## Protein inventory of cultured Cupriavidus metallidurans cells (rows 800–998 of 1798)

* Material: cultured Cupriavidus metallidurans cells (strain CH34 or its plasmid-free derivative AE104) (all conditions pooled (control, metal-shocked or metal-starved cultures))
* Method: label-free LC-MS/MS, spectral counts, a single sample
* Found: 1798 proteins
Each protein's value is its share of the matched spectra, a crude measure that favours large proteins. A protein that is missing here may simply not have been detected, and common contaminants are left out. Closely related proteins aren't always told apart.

| symbol | protein name | abundance (%) |
| --- | --- | --- |
| dsbG | Thiol:disulfide interchange protein | 0.034 |
| truB | tRNA pseudouridine synthase B | 0.034 |
| btuB | Outer membrane cobalamin receptor, TonB dependent(BtuB) | 0.034 |
| oxyR | Oxidative stress-inducible genes activator | 0.034 |
| dbpA | ATP-dependent RNA helicase, specific for 23S rRNA | 0.034 |
| Rmet_4804 | NAD-dependent epimerase/dehydratase | 0.034 |
| ycbY | Conserved AdoMet-dependent methyltransferase with RNA interaction domain | 0.034 |
| Rmet_2691 | AB hydrolase-1 domain-containing protein | 0.034 |
| folP | Dihydropteroate synthase | 0.034 |
| yaeT | Outer membrane protein assembly factor BamA | 0.034 |
| ggt | Glutathione hydrolase proenzyme | 0.034 |
| Rmet_0854 | Serine/threonine protein kinase | 0.034 |
| Rmet_4140 | Methyltransferase | 0.034 |
| ispE | 4-diphosphocytidyl-2-C-methyl-D-erythritol kinase | 0.034 |
| Rmet_3428 | BON domain-containing protein | 0.034 |
| Rmet_0853 | Serine/threonine protein phosphatase | 0.034 |
| Rmet_1167 | Transcriptional regulator, MerR family | 0.034 |
| Rmet_0226 | Hydrolase of the alpha/beta superfamily | 0.034 |
| pxpA | 5-oxoprolinase subunit A | 0.034 |
| ybdL | Methionine aminotransferase, PLP-dependent | 0.034 |
| pyrH | Uridylate kinase | 0.034 |
| Rmet_1974 | DUF47 domain-containing protein | 0.034 |
| uspA9 | Universal stress protein | 0.034 |
| fnrL | Transcriptional regulator (Crp/Fnr family) | 0.034 |
| rpmD | Large ribosomal subunit protein uL30 | 0.034 |
| cyaY | Iron-sulfur cluster assembly protein CyaY | 0.034 |
| rplN | Large ribosomal subunit protein uL14 | 0.034 |
| minE | Cell division topological specificity factor | 0.034 |
| elaB | DUF883 domain-containing protein | 0.034 |
| rplT | Large ribosomal subunit protein bL20 | 0.034 |
| Rmet_2668 | AAA+ ATPase domain-containing protein | 0.034 |
| Rmet_1868 | peptidylprolyl isomerase | 0.034 |
| ppd | Phosphonopyruvate decarboxylase | 0.034 |
| dac | serine-type D-Ala-D-Ala carboxypeptidase | 0.034 |
| ihfA | Integration host factor subunit alpha | 0.034 |
| hscB | Co-chaperone protein HscB homolog | 0.034 |
| Rmet_2632 | Uncharacterized protein | 0.034 |
| aroG | Phospho-2-dehydro-3-deoxyheptonate aldolase | 0.034 |
| wrbA | Flavoprotein WrbA | 0.034 |
| Rmet_0108 | 3-sulfinopropanoyl-CoA desulfinase | 0.034 |
| mtnN | adenosylhomocysteine nucleosidase | 0.031 |
| glyQ | Glycine--tRNA ligase alpha subunit | 0.031 |
| Rmet_1392 | DUF1857 family protein | 0.031 |
| Rmet_1871 | Transcription regulator (MarR family) | 0.031 |
| h | Glutathione S-transferase | 0.031 |
| rnk | Regulator of nucleoside diphosphate kinase | 0.031 |
| Rmet_4524 | Negative transcriptional regulator | 0.031 |
| cobT | Nicotinate-nucleotide--dimethylbenzimidazole phosphoribosyltransferase | 0.031 |
| pyrF | Orotidine 5'-phosphate decarboxylase | 0.031 |
| bioF | 8-amino-7-oxononanoate synthase | 0.031 |
| Rmet_2466 | Methyltransferase | 0.031 |
| Rmet_2215 | Rhodanese-related sulfurtransferase | 0.031 |
| tiaE | 2-keto-D-gluconate reductase (Glyoxalate reductase) (2-ketoaldonate reductase) | 0.031 |
| ribC | Riboflavin synthase | 0.031 |
| Rmet_1881 | Acyl-CoA thioesterase | 0.031 |
| Rmet_2340 | Nucleotidyltransferase | 0.031 |
| Rmet_2491 | Uncharacterized protein | 0.031 |
| dcd | dCTP deaminase | 0.031 |
| birA | biotin--[biotin carboxyl-carrier protein] ligase | 0.031 |
| dxr | 1-deoxy-D-xylulose 5-phosphate reductoisomerase | 0.031 |
| pdxJ | Pyridoxine 5'-phosphate synthase | 0.031 |
| Rmet_2488 | Transcriptional regulator, GntR-family | 0.031 |
| hisI | Phosphoribosyl-AMP cyclohydrolase | 0.031 |
| Rmet_2795 | Enoyl-CoA hydratase/isomerase | 0.031 |
| gcvT | Aminomethyltransferase | 0.031 |
| Rmet_0112 | Conserved hypothetical signal peptide protein | 0.031 |
| rpoE | RNA polymerase sigma factor | 0.031 |
| fdxA | Ferredoxin | 0.031 |
| Rmet_5074 | DUF1852 domain-containing protein | 0.031 |
| Rmet_5870 | Transcriptional regulator, GntR family | 0.031 |
| Rmet_3492 | Esterase/lipase | 0.031 |
| aleB | Ferric alcaligin E | 0.031 |
| ppnP | Pyrimidine/purine nucleoside phosphorylase | 0.031 |
| catC2 | Muconolactone Delta-isomerase | 0.031 |
| Rmet_1705 | DUF5666 domain-containing protein | 0.031 |
| Rmet_1061 | Acyl-CoA synthetase | 0.031 |
| accB | Acetyl/propionyl-CoA carboxylase,carboxyltransferase subunit | 0.031 |
| Rmet_0218 | ABC-type transporter, periplasmic component: HAAT family | 0.031 |
| Rmet_3896 | Thiamine pyrophosphate(TPP)-requiring enzyme | 0.031 |
| trpE | Anthranilate synthase component 1 | 0.031 |
| scpA | Segregation and condensation protein A | 0.031 |
| pgi | Glucose-6-phosphate isomerase | 0.031 |
| Rmet_1062 | Hydrolase, alpha/beta fold family | 0.031 |
| trhO | tRNA uridine(34) hydroxylase | 0.031 |
| hldC | D-glycero-beta-D-manno-heptose 1-phosphate adenylyltransferase | 0.031 |
| nuoI | NADH-quinone oxidoreductase subunit I | 0.031 |
| folA | Dihydrofolate reductase | 0.029 |
| cobU | Bifunctional adenosylcobalamin biosynthesis protein | 0.029 |
| btuF | Vitamin B12 transporter subunit: periplasmic-binding component of ABC superfamily Cobalamin-binding protein (BtuF) | 0.029 |
| cobO | Cobalamin adenosyltransferase | 0.029 |
| rplV | Large ribosomal subunit protein uL22 | 0.029 |
| Rmet_0638 | Metallophosphoesterase | 0.029 |
| frmC | S-formylglutathione hydrolase | 0.029 |
| Rmet_3440 | Carboxymuconolactone decarboxylase-like domain-containing protein | 0.029 |
| tyrA | prephenate dehydrogenase | 0.029 |
| Rmet_4030 | VOC domain-containing protein | 0.029 |
| Rmet_3284 | Cytochrome c4 | 0.029 |
| Rmet_2398 | Pyridine nucleotide-disulfide oxidoreductase, class I | 0.029 |
| folK | 2-amino-4-hydroxy-6-hydroxymethyldihydropteridine pyrophosphokinase | 0.029 |
| Rmet_0984 | VWA domain-containing protein | 0.029 |
| thiL | Thiamine-monophosphate kinase | 0.029 |
| cpoB | Cell division coordinator CpoB | 0.029 |
| Rmet_2124 | Hydroxymethylglutaryl-CoA lyase | 0.029 |
| Rmet_1452 | Putative phosphoenolpyruvate synthase regulatory protein | 0.029 |
| lpxB | Lipid-A-disaccharide synthase | 0.029 |
| atzB | Hydroxydechloroatrazine ethylaminohydrolase, AtzB (Hydroxyatrazine hydrolase) | 0.029 |
| leuA | 2-isopropylmalate synthase | 0.029 |
| gcvH | Glycine cleavage system H protein | 0.029 |
| Rmet_0890 | Adenine deaminase | 0.029 |
| Rmet_0819 | Acyl-CoA transferase/carnitine dehydratase | 0.029 |
| phoL | PhoH-like protein | 0.029 |
| ilvA | L-threonine dehydratase | 0.029 |
| Rmet_2281 | Heme-binding protein | 0.029 |
| Rmet_2190 | RNA-binding protein, containing KH domain | 0.029 |
| pldB | Lysophospholipase | 0.029 |
| Rmet_3783 | Transcriptional regulator, TetR family | 0.029 |
| Rmet_4459 | NADP oxidoreductase, coenzyme F420-dependent:6-phosphogluconate dehydrogenase, NAD-binding | 0.029 |
| Rmet_4574 | Acyl-CoA dehydrogenase protein | 0.029 |
| Rmet_4740 | GCN5-related N-acetyltransferase | 0.029 |
| Rmet_5100 | Transcriptional regulator, GntR family | 0.029 |
| prfC | Peptide chain release factor 3 | 0.029 |
| Rmet_4516 | Two component transcriptional regulator, LuxR family | 0.029 |
| recG | ATP-dependent DNA helicase RecG | 0.029 |
| dnaB | Replicative DNA helicase | 0.029 |
| acpP | Acyl carrier protein | 0.029 |
| guaD | Guanine deaminase | 0.029 |
| tas | Protein tas | 0.029 |
| proB | Glutamate 5-kinase | 0.029 |
| napA | Periplasmic nitrate reductase | 0.029 |
| Rmet_4745 | Short-chain dehydrogenase/reductase SDR | 0.029 |
| Rmet_5097 | Dihydrodipicolinate synthetase | 0.029 |
| hpt | Hypoxanthine phosphoribosyltransferase | 0.029 |
| zapA | Cell division protein ZapA | 0.029 |
| Rmet_3967 | diguanylate cyclase | 0.029 |
| Rmet_2890 | Glyoxalase (Bleomycin resistance protein), dioxygenase superfamily | 0.029 |
| Rmet_3608 | Transcriptional regulator, TetR-family | 0.029 |
| Rmet_2121 | ABC-type transporter, ATPase component: NitT family | 0.029 |
| Rmet_4142 | Transcriptional regulator, IclR family | 0.029 |
| fliC2 | Flagellin | 0.029 |
| zniB | Membrane fusion protein heavy metal cation tricomponent efflux ZniB(CzcB-like)(RND-HME-MFP) | 0.029 |
| arp3 | Ankyrin repeat protein (ANK) | 0.029 |
| Rmet_1050 | Peptidase | 0.029 |
| Rmet_0683 | Smr protein/MutS2 C-terminal | 0.029 |
| Rmet_0370 | Gamma-butyrobetaine hydroxylase-like N-terminal domain-containing protein | 0.029 |
| ribA | GTP cyclohydrolase-2 | 0.029 |
| bhmT | Methionine synthase | 0.029 |
| Rmet_3585 | Two-component response regulator | 0.029 |
| Rmet_1217 | NUDIX hydrolase | 0.029 |
| Rmet_1394 | Acyl-CoA-binding protein | 0.029 |
| garL | Alpha-dehydro-beta-deoxy-D-glucarate aldolase | 0.029 |
| tmk | Thymidylate kinase | 0.029 |
| ispD | 2-C-methyl-D-erythritol 4-phosphate cytidylyltransferase | 0.029 |
| mraZ | Transcriptional regulator MraZ | 0.026 |
| Rmet_3395 | HTH OST-type domain-containing protein | 0.026 |
| ihfB | Integration host factor subunit beta | 0.026 |
| Rmet_0522 | Chalcone isomerase domain-containing protein | 0.026 |
| soxY | Sulfur oxidation protein (SoxY) | 0.026 |
| fkpB | Peptidyl-prolyl cis-trans isomerase | 0.026 |
| rpsN | Small ribosomal subunit protein uS14 | 0.026 |
| flgA | Flagella basal body P-ring formation protein FlgA | 0.026 |
| Rmet_5578 | PepSY domain-containing protein | 0.026 |
| Rmet_4006 | Uncharacterized protein | 0.026 |
| Rmet_4179 | Uncharacterized protein | 0.026 |
| Rmet_3357 | DNA-binding protein | 0.026 |
| Rmet_4756 | Surface antigen domain-containing protein | 0.026 |
| Rmet_5200 | Glyoxalase/bleomycin resistance protein/dihydroxybiphenyl dioxygenase | 0.026 |
| Rmet_5693 | Pyrrolo-quinoline quinone repeat domain-containing protein | 0.026 |
| thiD | hydroxymethylpyrimidine kinase | 0.026 |
| yfgD | Arsenate reductase | 0.026 |
| Rmet_3146 | Transcriptional regulator, MarR-family | 0.026 |
| Rmet_1832 | NRDE family protein | 0.026 |
| cysP | Sulfate transporter subunit periplasmic-binding component of ABC superfamily | 0.026 |
| Rmet_5600 | Uncharacterized protein | 0.026 |
| Rmet_5068 | Acetyltransferase, GNAT family | 0.026 |
| Rmet_4862 | ABM domain-containing protein | 0.026 |
| prmB | Ribosomal protein uL3 glutamine methyltransferase | 0.026 |
| Rmet_0870 | DUF1415 domain-containing protein | 0.026 |
| Rmet_0733 | Deacetylase, histone deacetylase family | 0.026 |
| modE | DNA-binding transcriptional dual regulator | 0.026 |
| Rmet_0336 | Regulatory protein, IclR family | 0.026 |
| Rmet_2433 | Large ribosomal RNA subunit accumulation protein YceD | 0.026 |
| Rmet_2792 | EVE domain-containing protein | 0.026 |
| aroQ | 3-dehydroquinate dehydratase | 0.026 |
| Rmet_2982 | VOC domain-containing protein | 0.026 |
| Rmet_0561 | Tyrosine/serine phosphatase | 0.026 |
| pilL2 | Chemotaxis protein CheA | 0.026 |
| rluC | Pseudouridine synthase | 0.026 |
| paaH | 3-hydroxybutyryl-CoA dehydrogenase | 0.026 |
| Rmet_1152 | Transcriptional regulator, LuxR family | 0.026 |
| pyrD | Dihydroorotate dehydrogenase (quinone) | 0.026 |
| nnrD | Bifunctional NAD(P)H-hydrate repair enzyme | 0.026 |
| Rmet_2022 | 3-hydroxyisobutyryl-CoA hydrolase | 0.026 |
| nrdB | Ribonucleoside-diphosphate reductase subunit beta | 0.026 |
| trpD | Anthranilate phosphoribosyltransferase | 0.026 |
| Rmet_3484 | Bifunctional protein: Zn-dependent hydrolase including glyoxylases (N-terminal) and Rhodanese-related sulfurtransferase (C-terminal) | 0.026 |
| Rmet_3676 | UDP-glucose 4-epimerase | 0.026 |
| Rmet_4566 | DUF1254 domain-containing protein | 0.026 |
| Rmet_5202 | Dihydrodipicolinate synthetase | 0.026 |
| Rmet_5225 | DUF1254 domain-containing protein | 0.026 |